## axed, Axundead, isoform F in Drosophila melanogaster

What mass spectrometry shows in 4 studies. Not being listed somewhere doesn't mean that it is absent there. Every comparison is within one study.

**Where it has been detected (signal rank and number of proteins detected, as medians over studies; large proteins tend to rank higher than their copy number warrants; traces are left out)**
head [rank 2200 of 5800 (2 studies, 1800 to 2600)]
testis [rank 2200 of 5700 (1 study)]

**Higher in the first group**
dissected guts of adult male Drosophila melanogaster; P. entomophila infection (16 h) vs uninfected: 1.8-fold (n=5)